Streptomyces coelicolor SCO2958 Transcriptional regulator

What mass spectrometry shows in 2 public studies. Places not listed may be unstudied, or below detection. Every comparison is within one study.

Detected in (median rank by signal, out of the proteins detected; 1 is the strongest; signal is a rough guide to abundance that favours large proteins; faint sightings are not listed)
- cultured cells — rank 440 of 1900 (2 studies, 260 to 630)

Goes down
- strain 2H1I vs wild type — Streptomyces coelicolor colonies grown on SFM agar — 17× (n=3)
- strain 8H1B vs wild type — Streptomyces coelicolor colonies grown on SFM agar — 1.8× (n=3)
- strain 9H1A vs wild type — Streptomyces coelicolor colonies grown on SFM agar — 25× (n=3)
- strain 9H1B vs wild type — Streptomyces coelicolor colonies grown on SFM agar — 1.8× (n=3)